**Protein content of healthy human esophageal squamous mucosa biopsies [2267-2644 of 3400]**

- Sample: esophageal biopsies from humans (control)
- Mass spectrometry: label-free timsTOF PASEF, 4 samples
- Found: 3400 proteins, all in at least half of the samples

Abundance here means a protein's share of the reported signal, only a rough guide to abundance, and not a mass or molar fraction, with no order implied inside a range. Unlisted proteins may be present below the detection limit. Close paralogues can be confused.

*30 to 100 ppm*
symbol	name
AARSD1	Alanyl-tRNA editing protein Aarsd1
ABHD11	sn-1-specific diacylglycerol lipase ABHD11
ACACA	Acetyl-CoA carboxylase 1
ACAP2	Arf-GAP with coiled-coil, ANK repeat and PH domain-containing protein 2
ACBD5	Acyl-CoA-binding domain-containing protein 5
ACOX3	Peroxisomal acyl-coenzyme A oxidase 3
ACSF3	Malonate--CoA ligase ACSF3, mitochondrial
ACTL6A	Actin-like protein 6A
ADAM10	Disintegrin and metalloproteinase domain-containing protein 10
ADIRF	Adipogenesis regulatory factor
ADK	Adenosine kinase
AGL	Glycogen debranching enzyme
AGPS	Alkyldihydroxyacetonephosphate synthase, peroxisomal
AIP	AH receptor-interacting protein
ANKRD36	Ankyrin repeat domain-containing protein 36A
AP3D1	AP-3 complex subunit delta-1
APOOL	MICOS complex subunit MIC27
ARF5	ADP-ribosylation factor 5
ARF6	ADP-ribosylation factor 6
ARFGAP3	ADP-ribosylation factor GTPase-activating protein 3
ARHGAP17	Rho GTPase-activating protein 17
ARL1	ADP-ribosylation factor-like protein 1
ARSA	Arylsulfatase A
ATP6V1F	V-type proton ATPase subunit F
ATXN2L	Ataxin-2-like protein
BDH1	D-beta-hydroxybutyrate dehydrogenase, mitochondrial
BID	BH3-interacting domain death agonist
BOLA2	BolA-like protein 2
BUB3	Mitotic checkpoint protein BUB3
C1QB	Complement C1q subcomponent subunit B
C1S	Complement C1s subcomponent
C8G	Complement component C8 gamma chain
C9	Complement component C9
CAB39	Calcium-binding protein 39
CAPS	Calcyphosin
CAVIN2	Caveolae-associated protein 2
CAVIN3	Caveolae-associated protein 3
CCDC43	Coiled-coil domain-containing protein 43
CCDC86	Coiled-coil domain-containing protein 86
CCS	Copper chaperone for superoxide dismutase
CD2BP2	CD2 antigen cytoplasmic tail-binding protein 2
CDH13	Cadherin-13
CDK1	Cyclin-dependent kinase 1
CIAO2B	Cytosolic iron-sulfur assembly component 2B
CIB1	Calcium and integrin-binding protein 1
CLASP1	CLIP-associating protein 1
CLCA1	Calcium-activated chloride channel regulator 1
CLCC1	Chloride channel CLIC-like protein 1
CLEC3B	Tetranectin
CLPX	ATP-dependent clpX-like chaperone, mitochondrial
COG1	Conserved oligomeric Golgi complex subunit 1
COX6A1	Cytochrome c oxidase subunit 6A1, mitochondrial
CPB1	Carboxypeptidase B
CPD	Carboxypeptidase D
CWF19L1	CWF19-like protein 1
CYP2S1	Cytochrome P450 2S1
DARS2	Aspartate--tRNA ligase, mitochondrial
DCTN3	Dynactin subunit 3
DDAH1	N(G),N(G)-dimethylarginine dimethylaminohydrolase 1
DDX19A	ATP-dependent RNA helicase DDX19A
DDX42	ATP-dependent RNA helicase DDX42
DENR	Density-regulated protein
DERA	Deoxyribose-phosphate aldolase
DHRS7B	Dehydrogenase/reductase SDR family member 7B
DNAJB2	DnaJ homolog subfamily B member 2
DNAJB6	DnaJ homolog subfamily B member 6
DPP7	Dipeptidyl peptidase 2
DPYD	Dihydropyrimidine dehydrogenase [NADP(+)]
DTD1	D-aminoacyl-tRNA deacylase 1
EGFR	Epidermal growth factor receptor
EGLN1	Egl nine homolog 1
ESRP1	Epithelial splicing regulatory protein 1
EXOC3	Exocyst complex component 3
EXOC7	Exocyst complex component 7
F9	Coagulation factor IX
FEN1	Flap endonuclease 1
FERMT3	Fermitin family homolog 3
FUT6	4-galactosyl-N-acetylglucosaminide 3-alpha-L-fucosyltransferase FUT6
GGA1	ADP-ribosylation factor-binding protein GGA1
GGT5	Glutathione hydrolase 5 proenzyme
GHRL	Appetite-regulating hormone
GIGYF2	GRB10-interacting GYF protein 2
GOSR1	Golgi SNAP receptor complex member 1
GPT2	Alanine aminotransferase 2
HEXA	Beta-hexosaminidase subunit alpha
HIP1R	Huntingtin-interacting protein 1-related protein
HLA-DRB1	HLA class II histocompatibility antigen, DRB1 beta chain
HSD17B8	(3R)-3-hydroxyacyl-CoA dehydrogenase
HTATSF1	17S U2 SnRNP complex component HTATSF1
IDH3B	Isocitrate dehydrogenase [NAD] subunit beta, mitochondrial
IGKV4-1	Immunoglobulin kappa variable 4-1
IMPA2	Inositol monophosphatase 2
INF2	Inverted formin-2
IPO4	Importin-4
IRF6	Interferon regulatory factor 6
ITGA1	Integrin alpha-1
ITPR3	Inositol 1,4,5-trisphosphate-gated calcium channel ITPR3
JUNB	Transcription factor JunB
KPNA6	Importin subunit alpha-7
L2HGDH	L-2-hydroxyglutarate dehydrogenase, mitochondrial
LAMC1	Laminin subunit gamma-1
LAMP2	Lysosome-associated membrane glycoprotein 2
LAMTOR3	Ragulator complex protein LAMTOR3
LBP	Lipopolysaccharide-binding protein
LIN7C	Protein lin-7 homolog C
LLGL2	LLGL scribble cell polarity complex component 2
LMCD1	LIM and cysteine-rich domains protein 1
LNPK	Endoplasmic reticulum junction formation protein lunapark
LSM12	Protein LSM12
LSM6	U6 snRNA-associated Sm-like protein LSm6
LZTFL1	Leucine zipper transcription factor-like protein 1
M6PR	Cation-dependent mannose-6-phosphate receptor
MBNL1	Muscleblind-like protein 1
MCM2	DNA replication licensing factor MCM2
ME2	NAD-dependent malic enzyme, mitochondrial
MEP1A	Meprin A subunit alpha
MFF	Mitochondrial fission factor
MICALL1	MICAL-like protein 1
MPO	Myeloperoxidase
MPRIP	Myosin phosphatase Rho-interacting protein
MRPL15	Large ribosomal subunit protein uL15m
MRPL19	Large ribosomal subunit protein bL19m
MRPL50	Large ribosomal subunit protein mL50
MRPS14	Small ribosomal subunit protein uS14m
MRPS30	Large ribosomal subunit protein mL65
MTX1	Metaxin-1
MUC20	Mucin-20
MVD	Diphosphomevalonate decarboxylase
NAA50	N-alpha-acetyltransferase 50
NDUFAF4	NADH dehydrogenase [ubiquinone] 1 alpha subcomplex assembly factor 4
NDUFB5	NADH dehydrogenase [ubiquinone] 1 beta subcomplex subunit 5, mitochondrial
NDUFB6	NADH dehydrogenase [ubiquinone] 1 beta subcomplex subunit 6
NDUFB9	NADH dehydrogenase [ubiquinone] 1 beta subcomplex subunit 9
NDUFS2	NADH dehydrogenase [ubiquinone] iron-sulfur protein 2, mitochondrial
NDUFS4	NADH dehydrogenase [ubiquinone] iron-sulfur protein 4, mitochondrial
NDUFS7	NADH dehydrogenase [ubiquinone] iron-sulfur protein 7, mitochondrial
NELFA	Negative elongation factor A
NELFE	Negative elongation factor E
NEXN	Nexilin
NLRX1	NLR family member X1
NME3	Nucleoside diphosphate kinase 3
NUCB2	Nucleobindin-2
NUP107	Nuclear pore complex protein Nup107
NUP210	Nuclear pore membrane glycoprotein 210
NUP214	Nuclear pore complex protein Nup214
NUP50	Nuclear pore complex protein Nup50
NUP62	Nuclear pore glycoprotein p62
OGA	Protein O-GlcNAcase
OPA1	Dynamin-like GTPase OPA1, mitochondrial
OTC	Ornithine transcarbamylase, mitochondrial
PAF1	RNA polymerase II-associated factor 1 homolog
PAPSS1	Bifunctional 3'-phosphoadenosine 5'-phosphosulfate synthase 1
PARP4	Protein mono-ADP-ribosyltransferase PARP4
PCBD1	Pterin-4-alpha-carbinolamine dehydratase
PCDH1	Protocadherin-1
PECAM1	Platelet endothelial cell adhesion molecule
PGAM5	Serine/threonine-protein phosphatase PGAM5, mitochondrial
PKN2	Serine/threonine-protein kinase N2
PLAA	Phospholipase A-2-activating protein
PLCD1	1-phosphatidylinositol 4,5-bisphosphate phosphodiesterase delta-1
PLD3	5'-3' exonuclease PLD3
PLEK2	Pleckstrin-2
PLEKHA5	Pleckstrin homology domain-containing family A member 5
PLPBP	Pyridoxal phosphate homeostasis protein
PMVK	Phosphomevalonate kinase
PNPT1	Polyribonucleotide nucleotidyltransferase 1, mitochondrial
POLDIP3	Polymerase delta-interacting protein 3
POLE	DNA polymerase epsilon catalytic subunit A
PPIC	Peptidyl-prolyl cis-trans isomerase C
PPM1F	Protein phosphatase 1F
PPP2R5E	Serine/threonine-protein phosphatase 2A 56 kDa regulatory subunit epsilon isoform
PRAF2	PRA1 family protein 2
PRKACA	cAMP-dependent protein kinase catalytic subunit alpha
PRKAR2B	cAMP-dependent protein kinase type II-beta regulatory subunit
PRKCA	Protein kinase C alpha type
PRSS27	Serine protease 27
PSIP1	PC4 and SFRS1-interacting protein
PSMD10	26S proteasome non-ATPase regulatory subunit 10
PSMD13	26S proteasome non-ATPase regulatory subunit 13
PTBP3	Polypyrimidine tract-binding protein 3
PTGES2	Prostaglandin E synthase 2
PTPN23	Tyrosine-protein phosphatase non-receptor type 23
PTPRC	Receptor-type tyrosine-protein phosphatase C
RAB27A	Ras-related protein Rab-27A
RAB8A	Ras-related protein Rab-8A
RABL6	Rab-like protein 6
RAD21	Double-strand-break repair protein rad21 homolog
RANBP9	Ran-binding protein 9
RBM26	RNA-binding protein 26
RCOR1	REST corepressor 1
RDH11	Retinol dehydrogenase 11
RELCH	RAB11-binding protein RELCH
RETREG3	Reticulophagy regulator 3
RIPK1	Receptor-interacting serine/threonine-protein kinase 1
RMDN1	Regulator of microtubule dynamics protein 1
RNF20	E3 ubiquitin-protein ligase BRE1A
RRAD	GTP-binding protein RAD
RRS1	Ribosome biogenesis regulatory protein homolog
RUFY1	RUN and FYVE domain-containing protein 1
RUFY3	Protein RUFY3
SART3	Spliceosome associated factor 3, U4/U6 recycling protein
SBF1	Myotubularin-related protein 5
SEC23IP	SEC23-interacting protein
SEC63	Translocation protein SEC63 homolog
SERPINA6	Corticosteroid-binding globulin
SETD3	Actin-histidine N-methyltransferase
SHROOM2	Protein Shroom2
SIAE	Sialate O-acetylesterase
SLC25A10	Mitochondrial dicarboxylate carrier
SLC5A5	Sodium/iodide cotransporter
SMAP	Small acidic protein
SPCS2	Signal peptidase complex subunit 2
SPON1	Spondin-1
ST14	Suppressor of tumorigenicity 14 protein
STK24	Serine/threonine-protein kinase 24
STT3B	Dolichyl-diphosphooligosaccharide--protein glycosyltransferase subunit STT3B
STX8	Syntaxin-8
SULT2B1	Sulfotransferase 2B1
SUMO1	Small ubiquitin-related modifier 1
SUPV3L1	ATP-dependent RNA helicase SUPV3L1, mitochondrial
TBC1D15	TBC1 domain family member 15
TCERG1	Transcription elongation regulator 1
TM9SF3	Transmembrane 9 superfamily member 3
TMEM79	Transmembrane protein 79
TMX4	Thioredoxin-related transmembrane protein 4
TRAPPC3	Trafficking protein particle complex subunit 3
TSN	Translin
UBA3	NEDD8-activating enzyme E1 catalytic subunit
UBAC2	Ubiquitin-associated domain-containing protein 2
UBE2R2	Ubiquitin-conjugating enzyme E2 R2
UBQLN4	Ubiquilin-4
ULBP2	UL16-binding protein 2
USP10	Ubiquitin carboxyl-terminal hydrolase 10
USP39	Ubiquitin carboxyl-terminal hydrolase 39
USP47	Ubiquitin carboxyl-terminal hydrolase 47
VPS13C	Intermembrane lipid transfer protein VPS13C
VPS52	Vacuolar protein sorting-associated protein 52 homolog
VTI1B	Vesicle transport through interaction with t-SNAREs homolog 1B
VWA1	von Willebrand factor A domain-containing protein 1
VWA5A	von Willebrand factor A domain-containing protein 5A
WBP11	WW domain-binding protein 11
WDR13	WD repeat-containing protein 13
WFS1	Wolframin
XRN2	5'-3' exoribonuclease 2
YME1L1	ATP-dependent zinc metalloprotease YME1L1
ZC3H14	Zinc finger CCCH domain-containing protein 14
ZNF207	BUB3-interacting and GLEBS motif-containing protein ZNF207

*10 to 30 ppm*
gene	protein
AAK1	AP2-associated protein kinase 1
ACOT1	Acyl-coenzyme A thioesterase 1
ACOT13	Acyl-coenzyme A thioesterase 13
ACSS2	Acetyl-coenzyme A synthetase, cytoplasmic
ACY1	Aminoacylase-1
AGFG1	Arf-GAP domain and FG repeat-containing protein 1
AHCYL1	S-adenosylhomocysteine hydrolase-like protein 1
AIDA	Axin interactor, dorsalization-associated protein
AKR1C2	Aldo-keto reductase family 1 member C2
ALG5	Dolichyl-phosphate beta-glucosyltransferase
ANKRD22	Ankyrin repeat domain-containing protein 22
AP1M2	AP-1 complex subunit mu-2
AP2A1	AP-2 complex subunit alpha-1
APIP	Methylthioribulose-1-phosphate dehydratase
ARHGAP18	Rho GTPase-activating protein 18
ARHGEF10L	Rho guanine nucleotide exchange factor 10-like protein
ATP2B1	Plasma membrane calcium-transporting ATPase 1
BRI3BP	BRI3-binding protein
CA13	Carbonic anhydrase 13
CCDC25	Coiled-coil domain-containing protein 25
CD47	Leukocyte surface antigen CD47
CHMP2B	Charged multivesicular body protein 2b
CKMT2	Creatine kinase S-type, mitochondrial
COQ9	Ubiquinone biosynthesis protein COQ9, mitochondrial
COX7A2L	Cytochrome c oxidase subunit 7A2-like, mitochondrial
CPSF1	Cleavage and polyadenylation specificity factor subunit 1
DDX27	Probable ATP-dependent RNA helicase DDX27
DHRS4	Dehydrogenase/reductase SDR family member 4
DPM1	Dolichol-phosphate mannosyltransferase subunit 1
ECPAS	Proteasome adapter and scaffold protein ECM29
EFCAB14	EF-hand calcium-binding domain-containing protein 14
EIF2B1	Translation initiation factor eIF2B subunit alpha
EPB41L3	Band 4.1-like protein 3
ERC1	ELKS/Rab6-interacting/CAST family member 1
ESRP2	Epithelial splicing regulatory protein 2
EXOC2	Exocyst complex component 2
FAH	Fumarylacetoacetase
FGD4	FYVE, RhoGEF and PH domain-containing protein 4
FMO5	Flavin-containing monooxygenase 5
FUNDC2	FUN14 domain-containing protein 2
GALNT2	Polypeptide N-acetylgalactosaminyltransferase 2
GNA13	Guanine nucleotide-binding protein subunit alpha-13
GNAI1	Guanine nucleotide-binding protein G(i) subunit alpha-1
GNAQ	Guanine nucleotide-binding protein G(q) subunit alpha
GPHN	Gephyrin
GSTM3	Glutathione S-transferase Mu 3
GSTZ1	Maleylacetoacetate isomerase
GYS1	Glycogen [starch] synthase, muscle
HEATR1	HEAT repeat-containing protein 1
HMGB3	High mobility group protein B3
HNRNPLL	Heterogeneous nuclear ribonucleoprotein L-like
HOOK1	Protein Hook homolog 1
HS1BP3	HCLS1-binding protein 3
IDE	Insulin-degrading enzyme
INPP1	Inositol polyphosphate 1-phosphatase
IRAG1	Inositol 1,4,5-triphosphate receptor associated 1
IRF2BP2	Interferon regulatory factor 2-binding protein 2
ITGA8	Integrin alpha-8
IVD	Isovaleryl-CoA dehydrogenase, mitochondrial
KPNA2	Importin subunit alpha-1
LSM1	U6 snRNA-associated Sm-like protein LSm1
LSM14B	Protein LSM14 homolog B
LSR	Lipolysis-stimulated lipoprotein receptor
MAD1L1	Mitotic spindle assembly checkpoint protein MAD1
MAST4	Microtubule-associated serine/threonine-protein kinase 4
MCM6	DNA replication licensing factor MCM6
MCU	Calcium uniporter protein, mitochondrial
MGLL	Monoglyceride lipase
MOB1B	MOB kinase activator 1B
MORC3	MORC family CW-type zinc finger protein 3
MPI	Mannose-6-phosphate isomerase
MRPL1	Large ribosomal subunit protein uL1m
MTREX	Exosome RNA helicase MTR4
MUC5B	Mucin-5B
MYG1	MYG1 exonuclease
NAGA	Alpha-N-acetylgalactosaminidase
NCK2	Cytoplasmic protein NCK2
NDUFB3	NADH dehydrogenase [ubiquinone] 1 beta subcomplex subunit 3
NDUFB8	NADH dehydrogenase [ubiquinone] 1 beta subcomplex subunit 8, mitochondrial
NPLOC4	Nuclear protein localization protein 4 homolog
NUMB	Protein numb homolog
OGT	UDP-N-acetylglucosamine--peptide N-acetylglucosaminyltransferase 110 kDa subunit
P4HA1	Prolyl 4-hydroxylase subunit alpha-1
PARD3	Partitioning defective 3 homolog
PCYT2	Ethanolamine-phosphate cytidylyltransferase
POLR1C	DNA-directed RNA polymerases I and III subunit RPAC1
PPIL1	Peptidyl-prolyl cis-trans isomerase-like 1
PRCP	Lysosomal Pro-X carboxypeptidase
PRKAA1	5'-AMP-activated protein kinase catalytic subunit alpha-1
PRPF3	U4/U6 small nuclear ribonucleoprotein Prp3
PTER	N-acetyltaurine hydrolase
Q6ZSR9	Uncharacterized protein FLJ45252
RAB3GAP1	Rab3 GTPase-activating protein catalytic subunit
RAD23A	UV excision repair protein RAD23 homolog A
RBM5	RNA-binding protein 5
REPS1	RalBP1-associated Eps domain-containing protein 1
RETSAT	All-trans-retinol 13,14-reductase
RHEB	GTP-binding protein Rheb
RPIA	Ribose-5-phosphate isomerase
RPS6KA3	Ribosomal protein S6 kinase alpha-3
RRM2	Ribonucleoside-diphosphate reductase subunit M2
RSRC2	Arginine/serine-rich coiled-coil protein 2
SGCD	Delta-sarcoglycan
SLC35A4	SLC35A4 upstream open reading frame protein
SMARCD2	SWI/SNF-related matrix-associated actin-dependent regulator of chromatin subfamily D member 2
SMNDC1	Survival of motor neuron-related-splicing factor 30
STK38	Serine/threonine-protein kinase 38
SUPT5H	Transcription elongation factor SPT5
SYK	Tyrosine-protein kinase SYK
TGOLN2	Trans-Golgi network integral membrane protein 2
TMED7	Transmembrane emp24 domain-containing protein 7
TMEM263	Transmembrane protein 263
TPPP	Tubulin polymerization-promoting protein
TRADD	Tumor necrosis factor receptor type 1-associated DEATH domain protein
TRIR	Telomerase RNA component interacting RNase
TSTD1	Thiosulfate:glutathione sulfurtransferase
U2AF1	Splicing factor U2AF 35 kDa subunit
UBL4A	Ubiquitin-like protein 4A
UMPS	Uridine 5'-monophosphate synthase
UQCR10	Cytochrome b-c1 complex subunit 9
USP7	Ubiquitin carboxyl-terminal hydrolase 7
USP9X	Ubiquitin carboxyl-terminal hydrolase 9X
UTP14A	U3 small nucleolar RNA-associated protein 14 homolog A
VPS29	Vacuolar protein sorting-associated protein 29
WASL	Actin nucleation-promoting factor WASL
WDR44	WD repeat-containing protein 44
XIRP2	Xin actin-binding repeat-containing protein 2
XPO7	Exportin-7
YKT6	Synaptobrevin homolog YKT6
YTHDF2	YTH domain-containing family protein 2
ZFR	Zinc finger RNA-binding protein